== Pcbp1 Poly(RC)-binding protein 1 in Mesocricetus auratus ==

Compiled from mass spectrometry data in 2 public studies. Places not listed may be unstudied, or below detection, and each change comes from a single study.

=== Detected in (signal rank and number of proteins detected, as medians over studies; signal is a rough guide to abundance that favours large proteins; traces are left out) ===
- inferior colliculus [rank 740 of 5000 (1 study)]
- BHK-21 cells [rank 1100 of 7000 (1 study)]

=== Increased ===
- 4 °C cold exposure vs 37 °C [hamster BHK-21 fibroblast cells]: 1.4x (n=4)